**DPP7 (Dipeptidyl peptidase 2) in Homo sapiens (entries 1 to 289 of 869)**

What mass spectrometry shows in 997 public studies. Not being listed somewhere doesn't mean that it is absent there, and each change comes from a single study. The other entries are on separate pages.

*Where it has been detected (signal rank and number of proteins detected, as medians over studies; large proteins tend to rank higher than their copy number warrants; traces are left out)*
• retinal pigment epithelium  rank 100 of 7100 (1 study)
• prostate tumor orthograft (Homo sapiens with Mus musculus)  rank 130 of 3000 (1 study)
• breast milk  rank 66 of 460 (1 study)
• differentiated neurons  rank 180 of 3200 (1 study)
• skin tumor  rank 280 of 6500 (1 study)
• HepaRG cells  rank 180 of 1800 (1 study)
• AML blasts  rank 340 of 5800 (2 studies, 250 to 440)
• circulating osteoprogenitor cells  rank 240 of 2900 (1 study)
• prostate cancer organoids  rank 380 of 7100 (1 study)
• cultured adipocytes  rank 360 of 6000 (1 study)
• bone marrow plasma cells  rank 340 of 4900 (2 studies, 150 to 520)
• adrenal gland  rank 390 of 6300 (3 studies, 170 to 480)
• ReN-derived astrocytes  rank 260 of 2300 (1 study)
• pancreatic islets  rank 360 of 4700 (3 studies, 340 to 540)
• CD34+ bone marrow cells  rank 350 of 4100 (1 study)
• pelvis bone marrow  rank 420 of 5500 (1 study)
• 3D bone model  rank 340 of 3300 (1 study)
• VCaP cells  rank 470 of 6300 (2 studies, 260 to 680)
• synovial fibroblasts  rank 480 of 6000 (1 study)
• pancreatic neuroendocrine neoplasm  rank 530 of 7000 (1 study)
• Caco-2 cells  rank 460 of 5200 (5 studies, 170 to 3800)
• sweat  rank 200 of 920 (2 studies)
• memory T cells  rank 540 of 5500 (1 study)
• iPSC-derived microglia  rank 540 of 4800 (4 studies, 78 to 1200)
• skin epidermis  rank 120 of 240 (1 study)
• vertebra bone marrow  rank 600 of 5400 (1 study)
• choroid plexus organoids  rank 660 of 6300 (1 study)
• adipose tissue mast cells  rank 460 of 3000 (1 study)
• blood outgrowth endothelial cells  rank 760 of 8300 (1 study)
• leukemic stem/progenitor cells  rank 740 of 7800 (1 study)
• mobilized peripheral blood CD34+ cells  rank 770 of 8300 (1 study)
• iPSC-derived macrophages  rank 580 of 4500 (4 studies, 430 to 660)
• microglia  rank 730 of 7200 (1 study)
• nasal epithelium ALI culture  rank 570 of 4300 (1 study)
• skin mast cells  rank 470 of 2900 (1 study)
• exocrine pancreas  rank 670 of 5800 (2 studies, 660 to 680)
• CD8+ T cell clones  rank 480 of 2800 (1 study)
• paraganglioma  rank 530 of 3500 (1 study)
• high-grade glioma  rank 610 of 4600 (1 study)
• aqueous humor  rank 250 of 780 (5 studies, 150 to 370)
• adrenal medulla  rank 450 of 2400 (1 study)
• peripheral blood AML blasts  rank 680 of 5500 (1 study)
• lentoid bodies  rank 860 of 8700 (1 study)
• bone marrow  rank 580 of 3800 (2 studies, 570 to 600)
• monocyte-derived macrophages  rank 620 of 4300 (9 studies, middle half 380 to 1200)
• brown adipocytes  rank 530 of 3100 (1 study)
• peripheral blood leukemia cells  rank 740 of 5600 (3 studies, 730 to 890)
• ML-2 cells  rank 750 of 5800 (1 study)
• feces  rank 240 of 610 (1 study)
• patient-derived tumoroids  rank 810 of 6600 (1 study)
• thyroid gland  rank 630 of 4000 (3 studies, 250 to 1000)
• melanoma  rank 860 of 7300 (3 studies, 100 to 1100)
• differentiated neural progenitor cells  rank 770 of 5900 (1 study)
• rectal cancer  rank 640 of 4000 (1 study)
• skin-derived mast cells  rank 640 of 4100 (1 study)
• nasal epithelium ALI culture (Homo sapiens with Severe acute respiratory syndrome coronavirus 2)  rank 670 of 4300 (1 study)
• mammary xenograft tumor (Homo sapiens with Mus musculus)  rank 920 of 8100 (1 study)
• tumor-associated macrophages  rank 700 of 4700 (2 studies, 280 to 1100)
• kidney tubules  rank 720 of 5000 (1 study)
• THP-1 cells  rank 690 of 4400 (19 studies, middle half 540 to 1200)
• CD34+ hematopoietic stem/progenitor cells  rank 870 of 7000 (1 study)
• THP-1 macrophages  rank 590 of 3200 (11 studies, middle half 320 to 1000)
• skull bone marrow  rank 710 of 4300 (1 study)
• iPSC-derived retinal pigment epithelium  rank 940 of 7600 (1 study)
• sputum  rank 420 of 1400 (4 studies, 290 to 750)
• liver endothelial cells  rank 1000 of 8400 (1 study)
• urine  rank 380 of 1100 (11 studies, middle half 270 to 420)
• bone marrow mesenchymal stromal cells  rank 800 of 4800 (2 studies, 520 to 1100)
• primary hepatocytes  rank 820 of 4900 (3 studies, 130 to 1400)
• seminal plasma  rank 330 of 780 (1 study)
• 22Rv1 cells  rank 860 of 5100 (8 studies, middle half 720 to 1500)
• epithelium overlying fibroblastic foci  rank 610 of 2500 (1 study)
• semen  rank 430 of 1300 (2 studies, 190 to 670)
• LNCaP cells  rank 870 of 5000 (8 studies, middle half 670 to 1000)
• naive T cells  rank 910 of 5400 (1 study)
• bone marrow leukemic blasts  rank 580 of 2200 (1 study)
• Ewing sarcoma cells  rank 1100 of 7300 (1 study)
• NCI-H660 cells  rank 1200 of 9500 (1 study)
• cerebrospinal fluid  rank 390 of 920 (19 studies, middle half 320 to 400)
• pelvis  rank 950 of 5400 (1 study)
• intrahepatic cholangiocarcinoma cell lines  rank 670 of 2700 (1 study)
• EOL-1 cells  rank 990 of 5900 (1 study)
• vitreous humor  rank 330 of 640 (3 studies, 220 to 400)
• mature scar  rank 490 of 1400 (1 study)
• endothelial colony forming cells  rank 1200 of 8300 (1 study)
• aortic endothelial cells  rank 1200 of 8600 (1 study)
• UPMM2 cells  rank 730 of 3000 (1 study)
• Mono-Mac-6 cells  rank 1000 of 6000 (1 study)
• cardiac endothelial cells  rank 1200 of 8400 (1 study)
• fibroblasts (Homo sapiens with Human betaherpesvirus 5)  rank 1100 of 6900 (1 study)
• sperm  rank 860 of 4000 (7 studies, 740 to 1500)
• ARPE-19 cells  rank 1100 of 6600 (2 studies, 1000 to 1200)
• PLB-985 cells  rank 1000 of 5900 (1 study)
• BE(2)-C cells  rank 1200 of 7400 (1 study)
• iPSC-derived astrocytes  rank 1100 of 6800 (4 studies, 370 to 2300)
• liver metastasis  rank 1200 of 7000 (1 study)
• 3D intestinal model  rank 480 of 1100 (1 study)
• iris  rank 760 of 2800 (1 study)
• lung adenocarcinoma cells  rank 1100 of 5600 (3 studies, 730 to 1300)
• left atrium  rank 1100 of 5300 (1 study)
• HL-60 cells  rank 1100 of 5400 (5 studies, 690 to 1900)
• CD4+ CAR-T cells  rank 1000 of 5100 (1 study)
• metastatic tumor  rank 670 of 2100 (1 study)
• mature monocyte-derived dendritic cells (Homo sapiens with human herpesvirus 2)  rank 910 of 3800 (1 study)
• astrocytes (Homo sapiens with Human immunodeficiency virus 1 with Severe acute respiratory syndrome coronavirus 2)  rank 1100 of 5600 (1 study)
• peripheral blood mononuclear cells  rank 1100 of 5900 (5 studies, 520 to 1600)
• blood neutrophils  rank 880 of 3500 (10 studies, middle half 820 to 1100)
• THP-1 macrophages (Homo sapiens with Vaccinia virus)  rank 1300 of 7200 (1 study)
• midbrain organoids  rank 1200 of 6300 (1 study)
• craniopharyngioma  rank 920 of 3600 (1 study)
• SaOS-2 cells  rank 1100 of 5400 (2 studies, 810 to 1500)
• substantia nigra  rank 1100 of 5000 (2 studies, 930 to 1300)
• SKM-1 cells  rank 1200 of 6000 (1 study)
• vertebra  rank 1200 of 5700 (1 study)
• dentate gyrus  rank 1100 of 4900 (1 study)
• dermal fibroblasts  rank 1200 of 5700 (7 studies, 570 to 1900)
• prostate  rank 800 of 2500 (3 studies, 760 to 1100)
• jejunal enteroids  rank 1300 of 6700 (1 study)
• CD4+ T cells  rank 1400 of 7700 (3 studies, 1300 to 3200)
• brainstem  rank 1000 of 4000 (1 study)
• lung tumor  rank 1100 of 4700 (5 studies, 820 to 1300)
• SGBS preadipocytes  rank 820 of 2600 (1 study)
• breast  rank 1300 of 6600 (2 studies)
• astrocytes (Homo sapiens with Severe acute respiratory syndrome coronavirus 2)  rank 1200 of 5600 (1 study)
• articular chondrocytes  rank 1400 of 7200 (1 study)
• thoracic aorta  rank 1300 of 6800 (1 study)
• bile  rank 730 of 2000 (2 studies, 380 to 1100)
• CD4+CCR6+ T cells  rank 1200 of 5000 (1 study)
• jejunal mucosa  rank 1300 of 6400 (1 study)
• peripheral blood leukocytes  rank 1000 of 4100 (1 study)
• H460 cells  rank 1300 of 6500 (1 study)
• CD3+ T cells  rank 920 of 3100 (1 study)
• MEG-01 cells  rank 1400 of 7300 (2 studies, 640 to 2200)
• induced hepatocytes  rank 1300 of 5900 (1 study)
• UPMM3 cells  rank 940 of 3200 (1 study)
• MM6 cells  rank 1300 of 5900 (1 study)
• granulosa cells  rank 1100 of 4000 (4 studies, 880 to 1300)
• cancer-associated fibroblasts  rank 1400 of 6700 (2 studies, 920 to 1800)
• THP-1 cells (Homo sapiens with Semliki Forest virus)  rank 1200 of 4900 (1 study)
• left ventricle myocardium  rank 890 of 2800 (1 study)
• lung endothelial cells  rank 1600 of 8500 (1 study)
• cardiac fibroblasts  rank 1100 of 3900 (1 study)
• mitral valve  rank 920 of 3000 (1 study)
• hepatocyte-like cells  rank 980 of 3300 (1 study)
• MV4-11 cells  rank 1400 of 6300 (6 studies, 810 to 2500)
• honeycomb cyst airway  rank 1000 of 3500 (1 study)
• small airway  rank 880 of 2600 (1 study)
• DKFZ-BT66 cells  rank 1300 of 5700 (1 study)
• monocyte-derived mature dendritic cells (Homo sapiens with Human alphaherpesvirus 2)  rank 1100 of 3900 (1 study)
• myospheres  rank 860 of 2500 (1 study)
• olfactory mucosa  rank 1000 of 3300 (1 study)
• coronary artery endothelial cells  rank 1100 of 3900 (4 studies, 1000 to 1900)
• breast tumor  rank 1100 of 3700 (8 studies, middle half 840 to 1800)
• AML cells  rank 1300 of 5800 (4 studies, 230 to 2800)
• pancreatic tumor  rank 1300 of 5100 (4 studies, 990 to 1800)
• stratum corneum  rank 1100 of 3500 (1 study)
• saliva  rank 530 of 900 (3 studies, 420 to 560)
• bronchoalveolar lavage fluid  rank 790 of 2000 (3 studies, 390 to 2400)
• uterine fluid  rank 880 of 2400 (1 study)
• TT cells  rank 1600 of 8100 (1 study)
• lung  rank 1000 of 3200 (8 studies, middle half 900 to 1400)
• neutrophils  rank 1000 of 3100 (4 studies, 720 to 1600)
• iPSC-derived midbrain dopaminergic neurons  rank 1500 of 6800 (2 studies, 950 to 2000)
• brain  rank 1300 of 5100 (3 studies, 1000 to 2200)
• placenta barrier model  rank 1500 of 7000 (1 study)
• seminal vesicle  rank 790 of 1800 (1 study)
• pancreatic β-like cell spheroids  rank 900 of 2400 (1 study)
• alveoli  rank 690 of 1400 (1 study)
• CD8+ CAR-T cells  rank 1500 of 6400 (1 study)
• acute myeloid leukemia cells  rank 1200 of 4300 (1 study)
• organotypic epidermis  rank 1500 of 6700 (1 study)
• keratinocytes  rank 1200 of 3900 (4 studies, 50 to 2700)
• Merkel cell carcinoma xenograft tumor (Homo sapiens with Mus musculus)  rank 2000 of 11000 (1 study)
• subcutaneous adipose tissue  rank 1200 of 3900 (3 studies, 1100 to 2200)
• mature monocyte-derived dendritic cells (Homo sapiens with human herpesvirus 1)  rank 1200 of 3800 (1 study)
• IMR-90 cells  rank 1600 of 7500 (1 study)
• HEL cells  rank 1400 of 5500 (1 study)
• ME-1 cells  rank 1500 of 5800 (1 study)
• OCI-AML5 cells  rank 1500 of 5900 (1 study)
• exocrine pancreas parenchyma  rank 960 of 2500 (1 study)
• monocyte-derived mature dendritic cells (Homo sapiens with Human alphaherpesvirus 1)  rank 1200 of 3900 (1 study)
• cerebral cortex  rank 1400 of 5600 (3 studies, 870 to 3100)
• aortic valve  rank 1200 of 3800 (1 study)
• induced regulatory T cells  rank 1100 of 3500 (1 study)
• tear fluid  rank 950 of 2400 (5 studies, 580 to 1000)
• skull  rank 1300 of 4200 (2 studies, 1200 to 1300)
• LP-1 cells  rank 1800 of 8100 (1 study)
• T cells  rank 1200 of 4000 (5 studies, 600 to 2600)
• kidney endothelial cells  rank 1800 of 8500 (1 study)
• coronary artery smooth muscle cells  rank 1200 of 3600 (2 studies, 920 to 1400)
• WM239A cells  rank 1700 of 7200 (1 study)
• monocytes (Homo sapiens with Zika virus)  rank 1100 of 2800 (1 study)
• intestinal epithelial cell monolayers  rank 1500 of 5500 (1 study)
• pancreatic tumor epithelium  rank 1100 of 3200 (1 study)
• macrophages  rank 1200 of 3600 (2 studies, 750 to 1700)
• air-liquid interface bronchial epithelial cultures (Homo sapiens with Rhinovirus C)  rank 870 of 1900 (1 study)
• left atrial appendage  rank 930 of 2200 (1 study)
• skin fibroblasts  rank 1300 of 4500 (6 studies, 930 to 1800)
• TEX cells  rank 1600 of 6800 (1 study)
• 3D intestinal model (Homo sapiens with Entamoeba histolytica)  rank 710 of 1200 (1 study)
• cortical organoids  rank 1400 of 4900 (4 studies, 1300 to 2200)
• monocyte-derived mature dendritic cells  rank 1300 of 3900 (1 study)
• AMO-1 cells  rank 1500 of 5300 (1 study)
• A-498 cells  rank 1700 of 7400 (1 study)
• brain endothelial cells  rank 1900 of 8500 (1 study)
• frontal cortex  rank 1200 of 3700 (5 studies, 660 to 2100)
• iPSC-derived endothelial cells  rank 1700 of 6700 (1 study)
• adipocytes  rank 1200 of 3700 (2 studies, 930 to 1500)
• skin  rank 1200 of 3400 (9 studies, middle half 1100 to 1800)
• placenta  rank 930 of 2100 (2 studies, 140 to 1700)
• kidney cortex  rank 1400 of 4600 (2 studies, 1100 to 1700)
• olfactory bulb  rank 1100 of 3000 (2 studies, 930 to 1300)
• KURAMOCHI cells  rank 1500 of 5100 (1 study)
• THP-1 cells (Homo sapiens with Mycobacterium marinum)  rank 1100 of 3100 (1 study)
• pancreas  rank 1100 of 2600 (5 studies, 800 to 1300)
• white matter  rank 1200 of 3100 (4 studies, 590 to 1700)
• RPMI-8226 cells  rank 1500 of 4900 (3 studies, 220 to 3200)
• chronic lymphocytic leukemia cells  rank 1300 of 3800 (3 studies, 1100 to 1500)
• NB1 cells  rank 1900 of 8300 (2 studies, 1800 to 2000)
• cerebral organoids  rank 1700 of 6500 (6 studies, 320 to 3600)
• pancreatic stroma  rank 1500 of 5300 (1 study)
• dermal interstitial fluid  rank 760 of 1300 (1 study)
• bone marrow stromal cells  rank 1100 of 2800 (2 studies, 870 to 1400)
• colorectal cancer organoids  rank 1700 of 6300 (2 studies, 1600 to 1700)
• kidney tubulointerstitium  rank 1800 of 6800 (1 study)
• cervical squamous cell carcinoma cells  rank 1700 of 6300 (1 study)
• colon  rank 1400 of 4300 (8 studies, middle half 940 to 1800)
• UPMD2 cells  rank 1200 of 3200 (1 study)
• heart left ventricle  rank 1600 of 5500 (3 studies, 1500 to 1700)
• renal proximal tubular epithelial cells  rank 1900 of 7500 (1 study)
• Capan-2 cells  rank 1500 of 4900 (1 study)
• cartilage chondrocytes  rank 1200 of 3100 (1 study)
• umbilical vein endothelial cells  rank 1600 of 5600 (4 studies, 1000 to 2600)
• renal proximal tubular epithelial cells (Homo sapiens with BK polyomavirus)  rank 1900 of 7500 (1 study)
• SK-N-BE(2) cells  rank 1800 of 6600 (2 studies, 1300 to 2200)
• gastric cancer cell lines  rank 1900 of 7500 (1 study)
• stem cell-derived islets  rank 1500 of 4700 (1 study)
• glioblastoma cells  rank 1800 of 6800 (4 studies, 810 to 4700)
• dermis  rank 1100 of 2500 (2 studies, 450 to 1700)
• melanoma tumor  rank 1100 of 2700 (1 study)
• epidermis  rank 1100 of 2400 (2 studies, 600 to 1600)
• lung alveoli  rank 910 of 1700 (1 study)
• MCF7 and T47D cells  rank 1900 of 7400 (1 study)
• KG-1 cells  rank 1700 of 6000 (1 study)
• ovarian tumor  rank 1900 of 7300 (3 studies, 1400 to 2100)
• SIG-M5 cells  rank 1700 of 5800 (1 study)
• liver sinusoidal endothelial cells  rank 1900 of 6800 (1 study)
• HUVEC  rank 1900 of 7500 (4 studies, 1300 to 3500)
• BT40 cells  rank 1500 of 4600 (1 study)
• anterior lens capsule  rank 1700 of 5500 (1 study)
• cardiac organoids  rank 1600 of 5200 (2 studies, 600 to 2700)
• SK-BR-3 cells  rank 1500 of 4400 (2 studies, 240 to 2800)
• MM.1S cells  rank 1700 of 5600 (8 studies, middle half 1400 to 2300)
• monocytes  rank 1200 of 2900 (4 studies, 630 to 1700)
• KG-1a cells  rank 1800 of 6000 (1 study)
• sonicate fluid  rank 990 of 1900 (2 studies, 630 to 1300)
• liver  rank 1600 of 4800 (17 studies, middle half 1500 to 1800)
• BJ fibroblasts  rank 1200 of 2500 (1 study)
• cultured cancer cells  rank 2100 of 8300 (1 study)
• colon mucosa  rank 1400 of 3700 (4 studies, 820 to 1800)
• KBM-7 cells  rank 2000 of 7500 (1 study)
• myocardium  rank 1800 of 6000 (1 study)
• neuroepithelial stem cells  rank 1300 of 3200 (1 study)
• cerebellum  rank 1400 of 3700 (3 studies, 1300 to 2200)
• left ventricle  rank 1700 of 5000 (5 studies, 910 to 2400)
• Ewing sarcoma xenograft tumors (Homo sapiens with Mus musculus)  rank 1800 of 5600 (1 study)
• intestinal organoid monolayers (Homo sapiens with microbial community)  rank 1900 of 6300 (1 study)
• oral squamous cell carcinoma tissue  rank 980 of 1700 (1 study)
• menstrual blood-derived mesenchymal stem cells  rank 850 of 1300 (1 study)
• Kasumi-1 cells  rank 1600 of 4500 (3 studies, 1300 to 1700)
• colorectal tumor  rank 1700 of 5100 (4 studies, 1600 to 2000)
• HFFF2 cells  rank 2000 of 6700 (1 study)
• upper respiratory tract swabs (Homo sapiens with Severe acute respiratory syndrome coronavirus 2)  rank 830 of 1200 (1 study)
• U937 cells  rank 1800 of 5800 (5 studies, 1400 to 3600)
• mature monocyte-derived dendritic cells  rank 1500 of 3800 (1 study)
• pancreatic tumor stroma  rank 1100 of 1900 (1 study)
• MOLM-13 cells  rank 1700 of 4800 (4 studies, 850 to 2100)
• 92-1 cells  rank 1300 of 2900 (1 study)
• enteroids  rank 1900 of 6300 (1 study)
• interventricular septum  rank 1800 of 5400 (1 study)
• kidney  rank 1400 of 3100 (8 studies, middle half 1200 to 1500)
• activated CD4+ T cells  rank 1500 of 3400 (1 study)
• RPTEC/TERT1 cells  rank 1400 of 3300 (2 studies, 1300 to 1600)
• medulla oblongata  rank 1400 of 2900 (1 study)
• tubulointerstitium  rank 900 of 1300 (1 study)
• monocyte-derived dendritic cells  rank 1200 of 2100 (1 study)
• SD-1 cells  rank 1900 of 5700 (1 study)
• intermediate monocytes  rank 1600 of 4100 (1 study)
• skeletal muscle myotubes  rank 1500 of 3400 (2 studies, 1400 to 1600)